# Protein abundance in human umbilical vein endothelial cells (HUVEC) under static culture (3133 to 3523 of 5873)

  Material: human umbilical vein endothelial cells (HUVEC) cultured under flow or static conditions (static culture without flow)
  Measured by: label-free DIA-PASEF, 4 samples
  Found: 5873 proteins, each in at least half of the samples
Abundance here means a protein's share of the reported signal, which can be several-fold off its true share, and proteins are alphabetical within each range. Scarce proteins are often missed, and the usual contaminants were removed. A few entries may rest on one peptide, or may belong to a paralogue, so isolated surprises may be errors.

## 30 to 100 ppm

| gene | description |
| --- | --- |
| AAGAB | Alpha- and gamma-adaptin-binding protein p34 |
| ABCC4 | ATP-binding cassette sub-family C member 4 |
| ABHD11 | sn-1-specific diacylglycerol lipase ABHD11 |
| ACBD3 | Golgi resident protein GCP60 |
| ACOT8 | Acyl-coenzyme A thioesterase 8 |
| ACOX3 | Peroxisomal acyl-coenzyme A oxidase 3 |
| ACTR1B | Beta-centractin |
| ACVRL1 | Activin receptor type-1-like |
| ADAM15 | Disintegrin and metalloproteinase domain-containing protein 15 |
| ADAM9 | Disintegrin and metalloproteinase domain-containing protein 9 |
| ADGRG6 | Adhesion G-protein coupled receptor G6 |
| ADNP | Activity-dependent neuroprotector homeobox protein |
| AGPAT5 | 1-acyl-sn-glycerol-3-phosphate acyltransferase epsilon |
| AK6 | Adenylate kinase isoenzyme 6 |
| AKAP13 | A-kinase anchor protein 13 |
| AKAP9 | A-kinase anchor protein 9 |
| ALDH1A3 | Retinaldehyde dehydrogenase 3 |
| AMDHD2 | N-acetylglucosamine-6-phosphate deacetylase |
| ARFGEF1 | Brefeldin A-inhibited guanine nucleotide-exchange protein 1 |
| ARHGEF10 | Rho guanine nucleotide exchange factor 10 |
| ARID1A | AT-rich interactive domain-containing protein 1A |
| ARIH1 | E3 ubiquitin-protein ligase ARIH1 |
| ARMCX1 | Armadillo repeat-containing X-linked protein 1 |
| ARMCX3 | Armadillo repeat-containing X-linked protein 3 |
| ARVCF | Splicing regulator ARVCF |
| ASF1A | Histone chaperone ASF1A |
| ASPN | Asporin |
| ATP8B1 | Phospholipid-transporting ATPase IC |
| B3GLCT | Beta-1,3-glucosyltransferase |
| B4GALT1 | Beta-1,4-galactosyltransferase 1 |
| BCS1L | Mitochondrial chaperone BCS1 |
| BECN1 | Beclin-1 |
| BIN1 | Myc box-dependent-interacting protein 1 |
| BLOC1S1 | Biogenesis of lysosome-related organelles complex 1 subunit 1 |
| BMS1 | Ribosome biogenesis protein BMS1 homolog |
| BRK1 | Protein BRICK1 |
| BSCL2 | Seipin |
| C2orf76 | UPF0538 protein C2orf76 |
| C8orf33 | UPF0488 protein C8orf33 |
| CAMKK2 | Calcium/calmodulin-dependent protein kinase kinase 2 |
| CARD19 | Caspase recruitment domain-containing protein 19 |
| CASP7 | Caspase-7 |
| CBS | Cystathionine beta-synthase |
| CBX5 | Chromobox protein homolog 5 |
| CCDC25 | Coiled-coil domain-containing protein 25 |
| CCDC93 | Coiled-coil domain-containing protein 93 |
| CCNY | Cyclin-Y |
| CD151 | CD151 antigen |
| CD55 | Complement decay-accelerating factor |
| CDC123 | Translation initiation factor eIF2 assembly protein |
| CDC23 | Cell division cycle protein 23 homolog |
| CDK2 | Cyclin-dependent kinase 2 |
| CDKN2AIP | CDKN2A-interacting protein |
| CELF1 | CUGBP Elav-like family member 1 |
| CGNL1 | Cingulin-like protein 1 |
| CHERP | Calcium homeostasis endoplasmic reticulum protein |
| CHML | Rab proteins geranylgeranyltransferase component A 2 |
| CHMP7 | Charged multivesicular body protein 7 |
| CHST14 | Carbohydrate sulfotransferase 14 |
| CHTOP | Chromatin target of PRMT1 protein |
| CLASP1 | CLIP-associating protein 1 |
| CLN5 | Bis(monoacylglycero)phosphate synthase CLN5 |
| CMC2 | COX assembly mitochondrial protein 2 homolog |
| CNOT11 | CCR4-NOT transcription complex subunit 11 |
| COG8 | Conserved oligomeric Golgi complex subunit 8 |
| COL5A2 | Collagen alpha-2(V) chain |
| COMMD4 | COMM domain-containing protein 4 |
| COMMD6 | COMM domain-containing protein 6 |
| COPS7B | COP9 signalosome complex subunit 7b |
| COX20 | Cytochrome c oxidase assembly protein COX20, mitochondrial |
| CREB1 | Cyclic AMP-responsive element-binding protein 1 |
| CRNKL1 | Crooked neck-like protein 1 |
| CSRP2 | Cysteine and glycine-rich protein 2 |
| CTDP1 | RNA polymerase II subunit A C-terminal domain phosphatase |
| CWC15 | Spliceosome-associated protein CWC15 homolog |
| CYP20A1 | Cytochrome P450 20A1 |
| CYSTM1 | Cysteine-rich and transmembrane domain-containing protein 1 |
| DCP1A | mRNA-decapping enzyme 1A |
| DDI2 | Protein DDI1 homolog 2 |
| DDX41 | Probable ATP-dependent RNA helicase DDX41 |
| DHRS4 | Dehydrogenase/reductase SDR family member 4 |
| DHX16 | Pre-mRNA-splicing factor ATP-dependent RNA helicase DHX16 |
| DHX29 | ATP-dependent RNA helicase DHX29 |
| DHX38 | Pre-mRNA-splicing factor ATP-dependent RNA helicase PRP16 |
| DIMT1 | Dimethyladenosine transferase |
| DPCD | Protein DPCD |
| DPY19L1 | Protein C-mannosyl-transferase DPY19L1 |
| DRAP1 | Dr1-associated corepressor |
| DSP | Desmoplakin |
| DST | Dystonin |
| DYNLL2 | Dynein light chain 2, cytoplasmic |
| EDC3 | Enhancer of mRNA-decapping protein 3 |
| EDF1 | Endothelial differentiation-related factor 1 |
| EEF2K | Eukaryotic elongation factor 2 kinase |
| EIF2AK4 | eIF-2-alpha kinase GCN2 |
| EIF2B1 | Translation initiation factor eIF2B subunit alpha |
| EMC10 | ER membrane protein complex subunit 10 |
| ENDOG | Endonuclease G, mitochondrial |
| EPHB2 | Ephrin type-B receptor 2 |
| ERCC6 | Chimeric ERCC6-PGBD3 protein |
| ERI3 | ERI1 exoribonuclease 3 |
| EXD2 | Exonuclease 3'-5' domain-containing protein 2 |
| EXOSC5 | Exosome complex component RRP46 |
| FBRSL1 | Fibrosin-1-like protein |
| FMC1 | Protein FMC1 homolog |
| FOXP1 | Forkhead box protein P1 |
| FRYL | Protein furry homolog-like |
| FTL | Ferritin light chain |
| FTO | Alpha-ketoglutarate-dependent dioxygenase FTO |
| FTSJ1 | tRNA (cytidine(32)/guanosine(34)-2'-O)-methyltransferase |
| FUCA1 | Tissue alpha-L-fucosidase |
| FUT11 | GDP-fucose protein O-fucosyltransferase 4 |
| GADD45GIP1 | Large ribosomal subunit protein mL64 |
| GAK | Cyclin-G-associated kinase |
| GALK2 | N-acetylgalactosamine kinase |
| GALNS | N-acetylgalactosamine-6-sulfatase |
| GATAD2A | Transcriptional repressor p66-alpha |
| GATD1 | Glutamine amidotransferase-like class 1 domain-containing protein 1 |
| GGA1 | ADP-ribosylation factor-binding protein GGA1 |
| GIT2 | ARF GTPase-activating protein GIT2 |
| GLRX5 | Glutaredoxin-related protein 5, mitochondrial |
| GLTP | Glycolipid transfer protein |
| GMFG | Glia maturation factor gamma |
| GNG5 | Guanine nucleotide-binding protein G(I)/G(S)/G(O) subunit gamma-5 |
| GPAT4 | Glycerol-3-phosphate acyltransferase 4 |
| GPC1 | Glypican-1 |
| GRWD1 | Glutamate-rich WD repeat-containing protein 1 |
| GSDME | Gasdermin-E |
| GSK3A | Glycogen synthase kinase-3 alpha |
| GSTT1 | Glutathione S-transferase theta-1 |
| HARS2 | Histidine--tRNA ligase, mitochondrial |
| HBS1L | HBS1-like protein |
| HERC4 | Probable E3 ubiquitin-protein ligase HERC4 |
| HIBCH | 3-hydroxyisobutyryl-CoA hydrolase, mitochondrial |
| HINT3 | Adenosine 5'-monophosphoramidase HINT3 |
| HMGCS1 | Hydroxymethylglutaryl-CoA synthase, cytoplasmic |
| HSDL2 | Hydroxysteroid dehydrogenase-like protein 2 |
| IL6ST | Interleukin-6 receptor subunit beta |
| INPPL1 | Phosphatidylinositol 3,4,5-trisphosphate 5-phosphatase 2 |
| IREB2 | Iron-responsive element-binding protein 2 |
| ISCU | Iron-sulfur cluster assembly enzyme ISCU |
| ITGB5 | Integrin beta-5 |
| ITPRIP | Inositol 1,4,5-trisphosphate receptor-interacting protein |
| IVNS1ABP | Influenza virus NS1A-binding protein |
| JAK1 | Tyrosine-protein kinase JAK1 |
| JAM3 | Junctional adhesion molecule C |
| KDELR3 | ER lumen protein-retaining receptor 3 |
| KDSR | 3-ketodihydrosphingosine reductase |
| KIF1C | Kinesin-like protein KIF1C |
| KIFBP | KIF-binding protein |
| KIT | Mast/stem cell growth factor receptor Kit |
| KPNA4 | Importin subunit alpha-3 |
| LAS1L | Ribosomal biogenesis protein LAS1L |
| LIN7A | Protein lin-7 homolog A |
| LMO7 | LIM domain only protein 7 |
| LNPK | Endoplasmic reticulum junction formation protein lunapark |
| LPCAT3 | Lysophospholipid acyltransferase 5 |
| LSM7 | U6 snRNA-associated Sm-like protein LSm7 |
| LTN1 | E3 ubiquitin-protein ligase listerin |
| MAFF | Transcription factor MafF |
| MANSC1 | MANSC domain-containing protein 1 |
| MAP2K3 | Dual specificity mitogen-activated protein kinase kinase 3 |
| MARK3 | MAP/microtubule affinity-regulating kinase 3 |
| MCEE | Methylmalonyl-CoA epimerase, mitochondrial |
| MCMBP | Mini-chromosome maintenance complex-binding protein |
| MECP2 | Methyl-CpG-binding protein 2 |
| MECR | Enoyl-[acyl-carrier-protein] reductase, mitochondrial |
| MED15 | Mediator of RNA polymerase II transcription subunit 15 |
| MED16 | Mediator of RNA polymerase II transcription subunit 16 |
| MED18 | Mediator of RNA polymerase II transcription subunit 18 |
| MGAT2 | Alpha-1,6-mannosyl-glycoprotein 2-beta-N-acetylglucosaminyltransferase |
| MICOS13 | MICOS complex subunit MIC13 |
| MMTAG2 | Multiple myeloma tumor-associated protein 2 |
| MON2 | Protein MON2 homolog |
| MORF4L2 | Mortality factor 4-like protein 2 |
| MPDZ | Multiple PDZ domain protein |
| MPV17 | Mitochondrial inner membrane protein Mpv17 |
| MPZL1 | Myelin protein zero-like protein 1 |
| MPZL2 | Myelin protein zero-like protein 2 |
| MRPL16 | Large ribosomal subunit protein uL16m |
| MRPL3 | Large ribosomal subunit protein uL3m |
| MRPL33 | Large ribosomal subunit protein bL33m |
| MRPL35 | Large ribosomal subunit protein bL35m |
| MRPS11 | Small ribosomal subunit protein uS11m |
| MRPS2 | Small ribosomal subunit protein uS2m |
| MRPS35 | Small ribosomal subunit protein mS35 |
| MSH2 | DNA mismatch repair protein Msh2 |
| MSRA | Mitochondrial peptide methionine sulfoxide reductase |
| MT-ND4 | NADH-ubiquinone oxidoreductase chain 4 |
| MT-ND5 | NADH-ubiquinone oxidoreductase chain 5 |
| MTA3 | Metastasis-associated protein MTA3 |
| MTFP1 | Mitochondrial fission process protein 1 |
| MTM1 | Myotubularin |
| MTMR6 | Phosphatidylinositol-3,5-bisphosphate 3-phosphatase MTMR6 |
| MTOR | Serine/threonine-protein kinase mTOR |
| MYD88 | Myeloid differentiation primary response protein MyD88 |
| NAA35 | N-alpha-acetyltransferase 35, NatC auxiliary subunit |
| NACC1 | Nucleus accumbens-associated protein 1 |
| NARS2 | Asparaginyl-tRNA synthetase |
| NBAS | NBAS subunit of NRZ tethering complex |
| NBN | Nibrin |
| NDUFA3 | NADH dehydrogenase [ubiquinone] 1 alpha subcomplex subunit 3 |
| NDUFA8 | NADH dehydrogenase [ubiquinone] 1 alpha subcomplex subunit 8 |
| NEDD1 | Protein NEDD1 |
| NEDD4 | E3 ubiquitin-protein ligase NEDD4 |
| NELFCD | Negative elongation factor C/D |
| NELFE | Negative elongation factor E |
| NEU1 | Sialidase-1 |
| NFKB1 | Nuclear factor NF-kappa-B p105 subunit |
| NFKBIB | NF-kappa-B inhibitor beta |
| NHERF1 | Na(+)/H(+) exchange regulatory cofactor NHE-RF1 |
| NOB1 | RNA-binding protein NOB1 |
| NOL6 | Nucleolar protein 6 |
| NOP14 | Nucleolar protein 14 |
| NOSIP | Nitric oxide synthase-interacting protein |
| NRCAM | Neuronal cell adhesion molecule |
| NRP2 | Neuropilin-2 |
| NUDCD3 | NudC domain-containing protein 3 |
| NUDT9 | ADP-ribose pyrophosphatase, mitochondrial |
| NUP43 | Nucleoporin Nup43 |
| OTUD6B | Deubiquitinase OTUD6B |
| P4HA3 | Prolyl 4-hydroxylase subunit alpha-3 |
| PAF1 | RNA polymerase II-associated factor 1 homolog |
| PAK4 | Serine/threonine-protein kinase PAK 4 |
| PALD1 | Paladin |
| PARN | Poly(A)-specific ribonuclease PARN |
| PCBD2 | Pterin-4-alpha-carbinolamine dehydratase 2 |
| PCID2 | PCI domain-containing protein 2 |
| PDCL3 | Phosducin-like protein 3 |
| PEDS1 | Plasmanylethanolamine desaturase 1 |
| PGGT1B | Geranylgeranyl transferase type-1 subunit beta |
| PHLDB1 | Pleckstrin homology-like domain family B member 1 |
| PI4KB | Phosphatidylinositol 4-kinase beta |
| PIGS | GPI-anchor transamidase component PIGS |
| PIK3C3 | Phosphatidylinositol 3-kinase catalytic subunit type 3 |
| PIN4 | Peptidyl-prolyl cis-trans isomerase NIMA-interacting 4 |
| PIP5K1A | Phosphatidylinositol 4-phosphate 5-kinase type-1 alpha |
| PIP5K1C | Phosphatidylinositol 4-phosphate 5-kinase type-1 gamma |
| PKIG | cAMP-dependent protein kinase inhibitor gamma |
| PLA2G15 | Lysosomal phospholipase A and acyltransferase |
| PLSCR1 | Phospholipid scramblase 1 |
| PNKP | Bifunctional polynucleotide phosphatase/kinase |
| POGLUT2 | Protein O-glucosyltransferase 2 |
| POGZ | Pogo transposable element with ZNF domain |
| POLE3 | DNA polymerase epsilon subunit 3 |
| POLR1F | DNA-directed RNA polymerase I subunit RPA43 |
| POLR2A | DNA-directed RNA polymerase II subunit RPB1 |
| POLR2H | DNA-directed RNA polymerases I, II, and III subunit RPABC3 |
| POMK | Protein O-mannose kinase |
| POP1 | Ribonucleases P/MRP protein subunit POP1 |
| POP7 | Ribonuclease P protein subunit p20 |
| PPIL4 | Peptidyl-prolyl cis-trans isomerase-like 4 |
| PPIP5K2 | Inositol hexakisphosphate and diphosphoinositol-pentakisphosphate kinase 2 |
| PPP6R3 | Serine/threonine-protein phosphatase 6 regulatory subunit 3 |
| PQBP1 | Polyglutamine-binding protein 1 |
| PREB | Guanine nucleotide-exchange factor SEC12 |
| PRKCA | Protein kinase C alpha type |
| PRKD1 | Serine/threonine-protein kinase D1 |
| PRPS2 | Ribose-phosphate pyrophosphokinase 2 |
| PSPH | Phosphoserine phosphatase |
| PTCD3 | Small ribosomal subunit protein mS39 |
| PTGS1 | Prostaglandin G/H synthase 1 |
| PTPRK | Receptor-type tyrosine-protein phosphatase kappa |
| PTRH2 | Peptidyl-tRNA hydrolase 2, mitochondrial |
| PTX3 | Pentraxin-related protein PTX3 |
| PUS1 | Pseudouridylate synthase 1 homolog |
| PXMP2 | Peroxisomal membrane protein 2 |
| QNG1 | Queuosine 5'-phosphate N-glycosylase/hydrolase |
| QPCTL | Glutaminyl-peptide cyclotransferase-like protein |
| RABGAP1 | Rab GTPase-activating protein 1 |
| RAE1 | mRNA export factor RAE1 |
| RALGAPB | Ral GTPase-activating protein subunit beta |
| RAPGEF1 | Rap guanine nucleotide exchange factor 1 |
| RBBP5 | Retinoblastoma-binding protein 5 |
| RBM33 | RNA-binding protein 33 |
| RBPMS | RNA-binding protein with multiple splicing |
| RDH14 | Retinol dehydrogenase 14 |
| RETSAT | All-trans-retinol 13,14-reductase |
| RFK | Riboflavin kinase |
| RFTN1 | Raftlin |
| RHOB | Rho-related GTP-binding protein RhoB |
| RNF213 | E3 ubiquitin-protein ligase RNF213 |
| RNF40 | E3 ubiquitin-protein ligase BRE1B |
| RNMT | mRNA cap guanine-N(7) methyltransferase |
| RRAS2 | Ras-related protein R-Ras2 |
| RRP8 | Ribosomal RNA-processing protein 8 |
| SARS2 | Serine--tRNA ligase, mitochondrial |
| SCAMP1 | Secretory carrier-associated membrane protein 1 |
| SCAMP2 | Secretory carrier-associated membrane protein 2 |
| SCFD2 | Sec1 family domain-containing protein 2 |
| SCRN2 | Secernin-2 |
| SDF2L1 | Stromal cell-derived factor 2-like protein 1 |
| SDHC | Succinate dehydrogenase cytochrome b560 subunit, mitochondrial |
| SETD3 | Actin-histidine N-methyltransferase |
| SFSWAP | Splicing factor, suppressor of white-apricot homolog |
| SH3BGRL2 | SH3 domain-binding glutamic acid-rich-like protein 2 |
| SHPK | Sedoheptulokinase |
| SHROOM4 | Protein Shroom4 |
| SIPA1 | Signal-induced proliferation-associated protein 1 |
| SIRPA | Tyrosine-protein phosphatase non-receptor type substrate 1 |
| SLC12A2 | Solute carrier family 12 member 2 |
| SLC25A17 | Peroxisomal membrane protein PMP34 |
| SLC25A20 | Mitochondrial carnitine/acylcarnitine carrier protein |
| SLC25A32 | Solute carrier family 25 member 32 |
| SLC25A4 | ADP/ATP translocase 1 |
| SLC27A3 | Long-chain fatty acid transport protein 3 |
| SLC45A1 | Proton-associated sugar transporter A |
| SLC4A1AP | Kanadaptin |
| SMC4 | Structural maintenance of chromosomes protein 4 |
| SMDT1 | Essential MCU regulator, mitochondrial |
| SNRPGP15/SNRPG | Putative small nuclear ribonucleoprotein G-like protein 15 |
| SPAST | Spastin |
| SPRYD7 | SPRY domain-containing protein 7 |
| SRC | Proto-oncogene tyrosine-protein kinase Src |
| SREK1 | Splicing regulatory glutamine/lysine-rich protein 1 |
| SRPX2 | Sushi repeat-containing protein SRPX2 |
| SRSF4 | Serine/arginine-rich splicing factor 4 |
| STAT2 | Signal transducer and activator of transcription 2 |
| STOML1 | Stomatin-like protein 1 |
| STRN | Striatin |
| STRN3 | Striatin-3 |
| STRN4 | Striatin-4 |
| SULF1 | Extracellular sulfatase Sulf-1 |
| SUN1 | SUN domain-containing protein 1 |
| SUPV3L1 | ATP-dependent RNA helicase SUPV3L1, mitochondrial |
| SYTL4 | Synaptotagmin-like protein 4 |
| TANC1 | Protein TANC1 |
| TAP1 | Antigen peptide transporter 1 |
| TAP2 | Antigen peptide transporter 2 |
| TBC1D13 | TBC1 domain family member 13 |
| TBC1D24 | TBC1 domain family member 24 |
| TBC1D5 | TBC1 domain family member 5 |
| TBCE | Tubulin-specific chaperone E |
| TBL1XR1 | F-box-like/WD repeat-containing protein TBL1XR1 |
| TCEAL4 | Transcription elongation factor A protein-like 4 |
| TCF25 | Ribosome quality control complex subunit TCF25 |
| THOC6 | THO complex subunit 6 |
| TIMP2 | Metalloproteinase inhibitor 2 |
| TLE4 | Transducin-like enhancer protein 4 |
| TMEM160 | Transmembrane protein 160 |
| TMEM184C | Transmembrane protein 184C |
| TMT1A | Thiol S-methyltransferase TMT1A |
| TNPO2 | Transportin-2 |
| TOX4 | TOX high mobility group box family member 4 |
| TPD52 | Tumor protein D52 |
| TPMT | Thiopurine S-methyltransferase |
| TRADD | Tumor necrosis factor receptor type 1-associated DEATH domain protein |
| TRAM2 | Translocating chain-associated membrane protein 2 |
| TRAPPC1 | Trafficking protein particle complex subunit 1 |
| TRAPPC2L | Trafficking protein particle complex subunit 2-like protein |
| TRIM21 | E3 ubiquitin-protein ligase TRIM21 |
| TRMT1 | tRNA (guanine(26)-N(2))-dimethyltransferase |
| TRNT1 | CCA tRNA nucleotidyltransferase 1, mitochondrial |
| TSC22D4 | TSC22 domain family protein 4 |
| TYMS | Thymidylate synthase |
| UBAC2 | Ubiquitin-associated domain-containing protein 2 |
| UBE2H | Ubiquitin-conjugating enzyme E2 H |
| UBE2O | (E3-independent) E2 ubiquitin-conjugating enzyme |
| UBE3C | Ubiquitin-protein ligase E3C |
| UBL4A | Ubiquitin-like protein 4A |
| UCK2 | Uridine-cytidine kinase 2 |
| UFSP2 | Ufm1-specific protease 2 |
| UNC119B | Protein unc-119 homolog B |
| URB1 | Nucleolar pre-ribosomal-associated protein 1 |
| USP25 | Ubiquitin carboxyl-terminal hydrolase 25 |
| UTP14A | U3 small nucleolar RNA-associated protein 14 homolog A |
| UTP18 | U3 small nucleolar RNA-associated protein 18 homolog |
| VAMP5 | Vesicle-associated membrane protein 5 |
| VAV2 | Guanine nucleotide exchange factor VAV2 |
| VKORC1L1 | Vitamin K epoxide reductase complex subunit 1-like protein 1 |
| VPS36 | Vacuolar protein-sorting-associated protein 36 |
| WASH3P/WASH2P | Putative WAS protein family homolog 3 |
| WDR45B | WD repeat domain phosphoinositide-interacting protein 3 |
| WDR55 | WD repeat-containing protein 55 |
| WDR70 | WD repeat-containing protein 70 |
| WDR82 | WD repeat-containing protein 82 |
| WIPI2 | WD repeat domain phosphoinositide-interacting protein 2 |
| WIZ | Protein Wiz |
| XPNPEP3 | Xaa-Pro aminopeptidase 3 |
| YTHDC2 | 3'-5' RNA helicase YTHDC2 |
| YY1 | Transcriptional repressor protein YY1 |
| ZC3HC1 | Zinc finger C3HC-type protein 1 |
| ZFYVE1 | Zinc finger FYVE domain-containing protein 1 |
| ZFYVE19 | Abscission/NoCut checkpoint regulator |
| ZMAT2 | Zinc finger matrin-type protein 2 |
| ZNF346 | Zinc finger protein 346 |
| ZNF598 | E3 ubiquitin-protein ligase ZNF598 |
| ZNF622 | Cytoplasmic 60S subunit biogenesis factor ZNF622 |
| ZNFX1 | NFX1-type zinc finger-containing protein 1 |
| ZRANB2 | Zinc finger Ran-binding domain-containing protein 2 |
| ZW10 | Centromere/kinetochore protein zw10 homolog |